# Homo sapiens FBLL1, RNA 2'-O-methyltransferase FBLL1 [A6NHQ2]

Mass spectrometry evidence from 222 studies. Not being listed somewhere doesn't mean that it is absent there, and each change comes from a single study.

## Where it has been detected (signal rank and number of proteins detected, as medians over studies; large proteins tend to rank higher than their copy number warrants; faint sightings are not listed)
  skin tumor — rank 170 of 6500 (1 study)
  liver metastasis — rank 290 of 7000 (1 study)
  BLM cells — rank 470 of 7700 (1 study)
  dentate gyrus — rank 380 of 4900 (1 study)
  SK-MEL-2 cells — rank 520 of 8000 (1 study)
  choroid plexus organoids — rank 570 of 6300 (1 study)
  RCC4 cells — rank 570 of 6300 (1 study)
  LPS141 cells — rank 660 of 8200 (1 study)
  QBI-293 cells — rank 670 of 7000 (1 study)
  kidney organoids — rank 530 of 4200 (1 study)
  Merkel cell carcinoma xenograft tumor (Homo sapiens with Mus musculus) — rank 850 of 11000 (1 study)
  CuFi-5 cells — rank 520 of 3700 (1 study)
  NCI-H1975 cells — rank 840 of 7900 (1 study)
  MV4-11 cells — rank 850 of 6900 (2 studies, 820 to 890)
  vertebra — rank 830 of 5700 (1 study)
  skull — rank 780 of 4200 (2 studies, 640 to 930)
  NCI-H2030 cells — rank 1100 of 7900 (1 study)
  iPSC-derived cardiac cells — rank 1100 of 6800 (1 study)
  KYSE-270 cells — rank 1200 of 8300 (1 study)
  MO3.13 cells — rank 580 of 1700 (2 studies, 570 to 590)
  colon goblet cells — rank 1200 of 6800 (1 study)
  keratinocytes — rank 960 of 4400 (2 studies, 700 to 1200)
  SU.86.86 cells — rank 1300 of 7900 (1 study)
  IMR-32 cells — rank 840 of 3200 (1 study)
  cultured cancer cells — rank 1400 of 8300 (1 study)
  hTERT RPE-1 cells — rank 1200 of 6100 (2 studies, 870 to 1600)
  intracellular in epithelial cells (Pseudomonas aeruginosa with Homo sapiens) — rank 1000 of 4200 (1 study)
  medulloblastoma tumor — rank 1500 of 8300 (1 study)
  COR-L24 cells — rank 1500 of 8500 (1 study)
  endometrium — rank 1100 of 4000 (1 study)
  adrenal gland — rank 1000 of 3600 (1 study)
  SK-N-BE(2) cells — rank 1300 of 5600 (1 study)
  iPSC-derived neurons — rank 1500 of 6900 (5 studies, 750 to 4900)
  dermis — rank 910 of 2500 (2 studies, 820 to 990)
  Purkinje cells — rank 1100 of 3400 (1 study)
  oral squamous cell carcinoma — rank 1200 of 4600 (1 study)
  MAST109 cells — rank 1700 of 8700 (1 study)
  TT cells — rank 1700 of 8100 (1 study)
  naive T cells — rank 1400 of 5400 (1 study)
  ovary — rank 1100 of 3600 (2 studies, 1100 to 1200)
  H1944 cells — rank 990 of 2700 (1 study)
  T-REx-293 cells — rank 1400 of 5200 (1 study)
  KCNR cells — rank 1800 of 8700 (1 study)
  HFF-1 cells — rank 1700 of 7200 (2 studies, 830 to 2500)
  SK-MEL-147 cells — rank 1700 of 8000 (1 study)
  glioblastoma — rank 1200 of 3600 (3 studies, 970 to 1300)
  ACH-3P cells — rank 1000 of 2600 (1 study)
  Caki-1 cells — rank 930 of 2200 (1 study)
  HaCaT cells — rank 1600 of 6200 (4 studies, 500 to 2500)
  cortical neurons — rank 930 of 2200 (1 study)
  transplanted colon organoids — rank 1400 of 4700 (1 study)
  jejunal enteroids — rank 1700 of 6700 (1 study)
  induced neurons — rank 1800 of 7600 (3 studies, 1100 to 3300)
  iPSC-derived astrocytes — rank 1600 of 6100 (2 studies, 650 to 2600)
  SH-SY5Y cells — rank 1800 of 7300 (8 studies, middle half 1500 to 2600)
  memory T cells — rank 1500 of 5500 (1 study)
  SK-N-BE(2) cells (Homo sapiens with Human alphaherpesvirus 3) — rank 1600 of 5600 (1 study)
  T cells — rank 1300 of 4100 (2 studies, 1200 to 1400)
  Mast97 cells — rank 2000 of 8700 (1 study)
  paraganglioma — rank 1200 of 3500 (1 study)
  peripheral blood leukemia cells — rank 1600 of 5600 (1 study)
  pancreatic ductal adenocarcinoma cells — rank 820 of 1400 (1 study)
  NT2-D1 cells — rank 1500 of 5000 (1 study)
  786-O cells — rank 890 of 1600 (1 study)
  OMM2.5 cells — rank 1300 of 3400 (1 study)
  brain — rank 1700 of 5700 (2 studies, 950 to 2500)
  A549 cells — rank 1800 of 6200 (7 studies, 460 to 3800)
  HepAD38 cells — rank 1500 of 4400 (1 study)
  lentoid bodies — rank 2200 of 8700 (1 study)
  liver sinusoidal endothelial cells — rank 1900 of 6800 (1 study)
  SK-N-BE(2)-C cells — rank 1600 of 4700 (1 study)
  tonsil — rank 1100 of 2200 (1 study)
  JeKo-1 cells — rank 1800 of 5500 (1 study)
  22Rv1 cells — rank 1900 of 6300 (2 studies, 1700 to 2100)
  HUVEC-CS cells — rank 1900 of 5900 (1 study)
  pelvis — rank 1800 of 5400 (1 study)
  D283 Med cells — rank 2400 of 9600 (1 study)
  cerebral organoids — rank 1900 of 6100 (5 studies, 810 to 3900)
  induced pluripotent stem cells — rank 2100 of 7200 (5 studies, 1400 to 4800)
  neurons — rank 1900 of 5800 (1 study)
  pancreatic neuroendocrine neoplasm — rank 2100 of 7000 (1 study)
  A549 cells (Homo sapiens with Severe acute respiratory syndrome coronavirus 2) — rank 1500 of 3600 (1 study)
  WaGa cells (Homo sapiens with Merkel cell polyomavirus) — rank 1600 of 4200 (1 study)
  craniopharyngioma — rank 1500 of 3600 (1 study)
  mammary xenograft tumor (Homo sapiens with Mus musculus) — rank 2300 of 8100 (1 study)
  MKL-1 cells (Homo sapiens with Merkel cell polyomavirus) — rank 1700 of 3900 (1 study)
  colon organoids — rank 2300 of 7500 (1 study)
  organotypic epidermis — rank 2200 of 6700 (1 study)
  H1688 cells — rank 1300 of 2200 (1 study)
  exocrine pancreas parenchyma — rank 2100 of 5900 (1 study)
  U-87 MG cells — rank 2300 of 7400 (1 study)
  cortical organoids — rank 2000 of 5500 (2 studies, 1600 to 2500)
  skin organoid epidermis — rank 2300 of 7100 (1 study)
  OE33 cells — rank 2000 of 5500 (1 study)
  cerebellum — rank 1700 of 3700 (4 studies, 1400 to 2000)
  pancreatic β-like cell spheroids — rank 1300 of 2400 (1 study)
  adipose-derived stem cells — rank 1600 of 3100 (1 study)
  high-grade glioma — rank 1900 of 4600 (1 study)
  medulloblastoma — rank 2500 of 7700 (2 studies, 1400 to 3500)
  glioblastoma primary cells — rank 1600 of 3200 (1 study)
  microglia — rank 2400 of 7200 (1 study)
  NB1 cells — rank 2600 of 8300 (2 studies, 1500 to 3800)
  embryonic stem cells — rank 2600 of 8000 (4 studies, 940 to 6200)
  pancreatic cancer cells — rank 2300 of 6300 (1 study)
  NUGC cells — rank 1400 of 2200 (1 study)
  neural progenitor cells — rank 2200 of 5700 (3 studies, 1400 to 4800)
  SK-N-SH cells — rank 1700 of 3300 (1 study)
  jejunal mucosa — rank 2400 of 6400 (1 study)
  hepatic stellate cells — rank 2400 of 6400 (1 study)
  A549 cells (Homo sapiens with Influenza B virus) — rank 2200 of 5300 (1 study)
  VCaP cells — rank 2600 of 7100 (1 study)
  SK-N-SH cells (Homo sapiens with Japanese encephalitis virus) — rank 1800 of 3200 (1 study)
  451Lu cells — rank 2000 of 4000 (1 study)
  colon — rank 1800 of 3300 (2 studies, 1100 to 2500)
  meninges — rank 1700 of 3100 (1 study)
  ovarian tumor — rank 2700 of 7300 (3 studies, 2600 to 4900)
  MKN cells — rank 1500 of 2200 (1 study)
  cortical plate — rank 1600 of 2600 (1 study)
  SK-OV-3 cells — rank 2200 of 4800 (1 study)
  PNT1A cells — rank 2400 of 5300 (1 study)
  GAMG cells — rank 2800 of 7400 (1 study)
  cardiac organoids — rank 2600 of 6600 (1 study)
  prefrontal cortex — rank 3000 of 8500 (1 study)
  occipital cortex — rank 2100 of 3800 (1 study)
  SK-N-SH cells (Homo sapiens with Severe acute respiratory syndrome coronavirus 2) — rank 2300 of 4600 (1 study)
  RPTEC/TERT1 cells — rank 2100 of 4000 (1 study)
  AML blasts — rank 2400 of 5000 (1 study)
  hippocampal graft (Homo sapiens with Mus musculus) — rank 2900 of 7600 (1 study)
  PC-3 and PC-3M cells — rank 1700 of 2600 (1 study)
  thyroid gland — rank 2100 of 4000 (1 study)
  HFF-1 cells (Homo sapiens with Human betaherpesvirus 5) — rank 2400 of 5100 (1 study)
  pluripotent stem cell-derived neurons — rank 2200 of 4100 (1 study)
  double-positive cells — rank 2600 of 5800 (1 study)
  1BR3-hTERT cells — rank 3000 of 7400 (1 study)
  kidney — rank 2400 of 4700 (2 studies, 1900 to 2900)
  iPSC-derived neuronal cells — rank 3000 of 7600 (1 study)
  temporal cortex — rank 2300 of 4300 (1 study)
  LGG275 astrocytoma cells — rank 2600 of 5300 (1 study)
  hepatocytes — rank 2400 of 4500 (5 studies, 2300 to 2600)
  A549-ACE2 cells — rank 2400 of 4300 (1 study)
  SK-N-SH cells (Homo sapiens with West Nile virus) — rank 2000 of 3200 (1 study)
  parietal cortex — rank 2200 of 3700 (1 study)
  glioblastoma tumor — rank 2000 of 3100 (1 study)
  cerebral cortex — rank 2700 of 5500 (3 studies, 2300 to 3600)
  metastatic pancreatic ductal adenocarcinoma tumor — rank 3100 of 7000 (1 study)
  chronic lymphocytic leukemia cells — rank 2000 of 3000 (1 study)
  Huh7 cells (Homo sapiens with Severe acute respiratory syndrome coronavirus 2) — rank 2400 of 4200 (1 study)
  dental pulp stem cells — rank 2400 of 4400 (1 study)
  valve interstitial cells — rank 3300 of 7600 (1 study)
  midbrain organoids — rank 2500 of 4400 (2 studies, 1600 to 3400)
  iPSC-derived dopaminergic neurons — rank 3500 of 8800 (1 study)
  BeWo b30 cells — rank 2400 of 4000 (1 study)
  A549-ACE2 cells (Homo sapiens with Severe acute respiratory syndrome coronavirus 2) — rank 2600 of 4800 (1 study)
  skin — rank 2100 of 3000 (1 study)
  Ramos cells — rank 3100 of 6600 (1 study)
  pancreatic islets — rank 3200 of 6900 (1 study)
  pancreatic stroma — rank 2900 of 5300 (1 study)
  TIG-3 cells — rank 3200 of 6700 (1 study)
  RPMI 8226 cells — rank 2800 of 4900 (1 study)
  A549-ACE2 cells (Homo sapiens with Severe acute respiratory syndrome-related coronavirus) — rank 2800 of 4800 (1 study)
  CD34+ bone marrow cells — rank 2600 of 4100 (1 study)
  frontal cortex — rank 2500 of 3700 (1 study)
  enteroids — rank 3200 of 6300 (1 study)
  ileum — rank 2400 of 3500 (1 study)
  peripheral blood mononuclear cells — rank 3300 of 6300 (1 study)
  MD55A3 cells — rank 3600 of 7700 (1 study)
  synovial fibroblasts — rank 3200 of 6000 (1 study)
  PLB-985 cells — rank 3200 of 5900 (1 study)
  entorhinal cortex — rank 3000 of 4800 (1 study)
  jejunal enterocytes — rank 3300 of 6200 (1 study)
  N/TERT keratinocytes — rank 2900 of 4700 (1 study)
  retinal pigment epithelium — rank 3700 of 7100 (1 study)
  U937 cells — rank 3100 of 4900 (1 study)
  stem cell-derived cerebral organoids — rank 3400 of 5600 (1 study)
  KMS-34 cells — rank 3100 of 4700 (1 study)
  iPSC-derived cortical neurons — rank 3400 of 5500 (2 studies, 2400 to 4400)
  iPSC-derived neural cells — rank 4200 of 8300 (1 study)
  hippocampus — rank 3400 of 5300 (1 study)
  perirhinal cortex — rank 3300 of 4900 (1 study)
  peripheral blood AML blasts — rank 3500 of 5500 (1 study)
  bone marrow mesenchymal stromal cells — rank 3700 of 5800 (1 study)
  CA1 region of hippocampus — rank 3500 of 5300 (1 study)
  iPSC-derived retinal pigment epithelium — rank 4200 of 7600 (1 study)
  SKOV3-IP1 cells — rank 3900 of 6300 (1 study)
  HFFF-TERT fibroblasts (Homo sapiens with Human betaherpesvirus 5) — rank 4100 of 7000 (2 studies, 4000 to 4300)
  testis — rank 3900 of 5700 (1 study)
  exocrine pancreas — rank 4400 of 6700 (1 study)
  TEX cells — rank 4400 of 6800 (1 study)
  CD34+ hematopoietic stem/progenitor cells — rank 4700 of 7000 (1 study)
  HAP1 cells — rank 4900 of 7100 (1 study)
  BE(2)-C cells — rank 5100 of 7400 (1 study)
  pancreatic tumor — rank 5400 of 8200 (2 studies, 5200 to 5600)
  embryoid bodies — rank 6000 of 9000 (1 study)
  foreskin fibroblasts — rank 6000 of 9000 (1 study)
  NCI-H660 cells — rank 6400 of 9500 (1 study)

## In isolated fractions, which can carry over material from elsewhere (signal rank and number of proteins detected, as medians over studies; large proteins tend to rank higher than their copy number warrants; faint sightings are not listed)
  HEK293 cells, chromatin — rank 100 of 4500 (1 study)
  SU-DHL-5 cells, chromatin — rank 180 of 3400 (1 study)
  HEK293 cells, Sarkosyl-soluble fraction — rank 410 of 3300 (1 study)
  cerebral cortex, sarkosyl-insoluble fraction — rank 320 of 1800 (1 study)
  NGP cells, plasma membrane — rank 960 of 5500 (1 study)
  frontal cortex, sarkosyl-insoluble fraction — rank 600 of 2100 (1 study)
  BV-173 cells, cell surface — rank 690 of 2500 (1 study)
  MDA-MB-231 cells, nucleus — rank 1200 of 4600 (1 study)
  SK-N-BE(2)-C cells, plasma membrane — rank 1300 of 4900 (1 study)
  angular gyrus, sarkosyl-insoluble fraction — rank 1800 of 7500 (1 study)

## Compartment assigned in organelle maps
  nucleus — NCI-H1975 cells, NCI-H2009 cells, HEK293 cells, iNeurons
  nucleus, including nucleolus — MCF7 cells

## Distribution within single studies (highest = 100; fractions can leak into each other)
  cortical neurons 100, neural progenitor cells 32, induced pluripotent stem cells 25
  RS4;11 cells cell surface 100, BV-173 cells cell surface 88, BEL-1 cells cell surface 87, REH cells cell surface 80, down to SUP-B15 cells cell surface 51
  skull 100, vertebra 78, pelvis 50
  fractions of neural stem cells: nucleus 100, whole 28, cytosol 21

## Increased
  22Rv1 prostate cancer cells vs benign RWPE-1 cells, both in MEM — human 22Rv1 prostate cancer cells vs human RWPE-1 benign prostate epithelial cells — quantified only in 22Rv1 (n=3)
  gefitinib (48 h) vs untreated, both with control siRNA — human A431 epidermoid carcinoma cells — 1.3× (n=3)
  lavender essential oil (30 ug/ml, 48 h) vs DMSO — human BeWo b30 placental choriocarcinoma cells — quantified only in Lavender oil (n=4)
  colorectal adenocarcinoma vs matched benign colonic mucosa — colorectal adenocarcinoma tissue of colorectal cancer patients vs colonic mucosa of colorectal cancer patients — 2.8× (n=15)
  neurons vs neural progenitor cells — cortical neurons differentiated from human induced pluripotent stem cells vs neural progenitor cells differentiated from human induced pluripotent stem cells — 2.9× (n=6)
  14 days of differentiation (PBS) vs undifferentiated — human neural stem cells differentiated in culture for 14 days vs human neural stem cells in culture — 2.3× (n=3)
  embryoid body differentiation vs undifferentiated stem cells — embryoid bodies differentiated from human HS980 embryonic stem cells vs human HS980 embryonic stem cells — 1.4× (n=3)
  YRDC knockdown vs control knockdown, both in high threonine medium — human GSC456 glioblastoma stem cells — 1.8× (n=4)
  day 7 of neuronal induction vs undifferentiated iPSCs — human iPSC-derived cells carrying doxycycline-inducible NGN2, cultured feeder-free — 69× (n=3)
  day 14 of neuronal induction vs undifferentiated iPSCs — human iPSC-derived cells carrying doxycycline-inducible NGN2, cultured feeder-free — 95× (n=3)
  day 3 of neuronal differentiation vs undifferentiated iPSCs — human KOLF2.1J iPSCs differentiated into neurons in culture — 3.3× (n=5)
  day 7 of neuronal differentiation vs undifferentiated iPSCs — human KOLF2.1J iPSCs differentiated into neurons in culture — 20× (n=5)
  day 10 of neuronal differentiation vs undifferentiated iPSCs — human KOLF2.1J iPSCs differentiated into neurons in culture — 21× (n=5)
  day 14 of neuronal differentiation vs undifferentiated iPSCs — human KOLF2.1J iPSCs differentiated into neurons in culture — 23× (n=5); this study has 2 more such comparisons
  day 5 vs day 0 of doxycycline-induced NGN3 differentiation — human NGN3-inducible iPSC-derived neurons (NGN3m line) differentiated in culture — quantified only in Day 5 (n=3)
  day 5 vs day 3 of doxycycline-induced NGN3 differentiation — human NGN3-inducible iPSC-derived neurons (NGN3m line) differentiated in culture — quantified only in Day 5 (n=3)
  day 34 vs day 22 of differentiation — kidney organoids differentiated from human induced pluripotent stem cells — 1.6× (n=3)
  day 15 of differentiation vs day 0, wild type — human LUHMES cells differentiated towards neurons in culture — quantified only in WT day 15 (n=3)
  JPH203 vs untreated — human MIA PaCa-2 pancreatic cancer cells — 1.4× (n=3)
  ALKAL2 with lorlatinib vs ALKAL2 alone, 24 h — human NB1 neuroblastoma cells — 1.4× (n=2)
  radioresistant OE33R vs parental radiosensitive OE33P — human OE33 oesophageal adenocarcinoma cells — 1.7× (n=4)
  day 3 vs day 0 of neuronal induction, 2D culture — human ReNcell neural stem cells differentiated into neurons — 2.1× (n=2)
  day 8 vs day 0 of neuronal induction, 2D culture — human ReNcell neural stem cells differentiated into neurons — 4× (n=2)
  day 18 vs day 0 of neuronal induction, 2D culture — human ReNcell neural stem cells differentiated into neurons — 5.8× (n=2)
  day 3 vs day 0 of neuronal induction, 3D culture — human ReNcell neural stem cells differentiated into neurons — 2.1× (n=2); this study has 2 more such comparisons
  differentiated vs undifferentiated, wild type — human SH-SY5Y neuroblastoma cells — 3× (n=3)
  FT671 vs DMSO, undifferentiated — human SH-SY5Y neuroblastoma cells — 38× (n=3)
  retinoic acid in 10% FBS for 6 days vs undifferentiated — human SH-SY5Y neuroblastoma cells — 1.7× (n=3)
  differentiation for 10 days vs undifferentiated, wild type — human SH-SY5Y neuroblastoma cells — 4.1× (n=3)
  TA shRNA knockdown vs no knockdown, both with doxycycline for 9 days — human WaGa Merkel cell carcinoma cells — 1.9× (n=3)

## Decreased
  Toxoplasma gondii infection vs uninfected — cultured human cells — quantified only in uninfected (n=6)
  ionizing radiation-induced senescence vs proliferating cells — human hTERT RPE-1 retinal pigment epithelial cells — 1.5× (n=4)
  day 4 vs day 0 of neuronal differentiation — H9 human embryonic stem cells differentiating into induced neurons by NGN2 induction — 1.6× (n=2)
  day 6 vs day 0 of neuronal differentiation — H9 human embryonic stem cells differentiating into induced neurons by NGN2 induction — 1.4× (n=2)
  day 8 vs day 0 of neuronal differentiation — H9 human embryonic stem cells differentiating into induced neurons by NGN2 induction — 2.9× (n=2)
  day 10 vs day 0 of neuronal differentiation — H9 human embryonic stem cells differentiating into induced neurons by NGN2 induction — 3.2× (n=2)
  day 12 vs day 0 of neuronal differentiation — H9 human embryonic stem cells differentiating into induced neurons by NGN2 induction — 1.4× (n=2)
  MYLIP knockdown vs non-targeting control — lysosomes isolated by Lyso-IP from human K562 CRISPRi cells (total lysosomal extract) — 1.9× (n=3)
  ATP6V1E1 knockdown vs non-targeting control — lysosomes isolated by Lyso-IP from human K562 CRISPRi cells (total lysosomal extract) — 1.9× (n=3)
  palbociclib alone (enlarged) vs palbociclib plus Torin1 for 6 days — human RPE1 cells arrested in G1 with palbociclib — 1.8× (n=3)
  MPP8 knockout vs non-targeting control — human SK-N-BE2 neuroblastoma cells expressing Cas9 — 1.7× (n=3)
  500 nM decitabine vs untreated — human SKOV3-IP1 ovarian cancer cells — 1.7× (n=3)

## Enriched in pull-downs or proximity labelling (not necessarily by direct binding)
  ATP5A pull-down vs mitochondrial-targeted control, empty vector, DMSO — streptavidin pull-downs of mitochondrial fractions from human cultured cells expressing TurboID (BF) fusions — quantified only in ATP5A empty DMSO (n=3)
  EHMT2-BirA*Flag pull-down vs BirA*Flag alone — streptavidin pull-downs from human HEK293 cells — quantified only in EHMT2 BioID (n=3)
  organic solvent extraction followed by Ti4+-IMAC capture vs total cell lysate — human 293T cells — 29× (n=3)

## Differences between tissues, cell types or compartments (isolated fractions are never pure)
  isolated cerebral vessels vs bulk cortical tissue — cortical brain tissue of healthy adult humans — 5× higher (n=4)
  nucleus vs cytoplasm in mock-infected cells — Homo sapiens cultured cells — 49× higher (n=4)
  FOXJ1-positive vs FOXJ1-negative epithelium — laser-microdissected epithelial cells from human fallopian tube lesions and high-grade serous carcinoma — 2.2× lower (n=25)
  nucleus vs whole cell input — human neural stem cells — 3.3× higher (n=4)
  nucleus vs cytosol — human neural stem cells — 3.7× higher (n=4)
  hSYN1::dTomato+ neurons vs SOX2::EGFP+ progenitors at day 90 — Homo sapiens — 1.6× higher (n=3)
  hSYN1::dTomato+ neurons vs SOX2::EGFP+ progenitors at day 120 — Homo sapiens — 2× higher (n=3)
  islets vs exocrine tissue, non-pregnant — Homo sapiens — 1.8× higher (n=6)
  skull vs pelvis — Homo sapiens — 2× higher (n=15)